Bacteroides thetaiotaomicron BT_0249 – 5-methyltetrahydrofolate--homocysteine methyltransferase or methionine synthase

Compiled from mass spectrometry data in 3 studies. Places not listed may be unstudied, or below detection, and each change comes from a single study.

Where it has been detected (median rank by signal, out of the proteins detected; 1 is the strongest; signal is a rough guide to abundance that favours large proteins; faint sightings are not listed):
• cultured cells	#1100 of 1900 (2 studies, 1000 to 1200)
• cultured cells (Bacteroides thetaiotaomicron with Agathobacter rectalis)	#1200 of 2000 (1 study)

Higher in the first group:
• BT1221 (G6PDH) deletion vs wild type [whole cells of Bacteroides thetaiotaomicron VPI-5482]: 2.7× (n=6)
• rokA (glucokinase) deletion vs wild type [whole cells of Bacteroides thetaiotaomicron VPI-5482]: 3.4× (n=5)
• rokA deletion in ppGpp0 background vs ppGpp0 alone [whole cells of Bacteroides thetaiotaomicron VPI-5482]: 2.7× (n=6)